MCM2, DNA replication licensing factor MCM2, Sus scrofa [F1SPF3]

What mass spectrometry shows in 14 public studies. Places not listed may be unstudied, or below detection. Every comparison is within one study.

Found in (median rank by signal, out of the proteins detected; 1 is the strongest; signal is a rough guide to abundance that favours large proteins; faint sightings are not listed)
* IPEC-J2 cells | rank 260 of 2000 (1 study)
* granulosa cells | rank 410 of 3700 (2 studies, 290 to 520)
* IPEC-J2 cells (Sus scrofa with Salmonella enterica) | rank 350 of 2100 (1 study)
* anterior pituitary cells | rank 650 of 6400 (1 study)
* pancreas | rank 880 of 6000 (1 study)
* airway leukocytes | rank 890 of 2400 (1 study)
* pancreatic ductal organoids | rank 1600 of 8300 (1 study)
* peripheral blood mononuclear cells | rank 1100 of 2800 (1 study)
* liver | rank 1800 of 5600 (1 study)
* jejunum (Sus scrofa domesticus with Porcine epidemic diarrhea virus) | rank 870 of 1300 (1 study)
* pituitary gland | rank 2300 of 6400 (1 study)
* distal colon | rank 2100 of 3200 (1 study)
* endometrium | rank 2700 of 5100 (1 study)
* lung | rank 3100 of 6100 (1 study)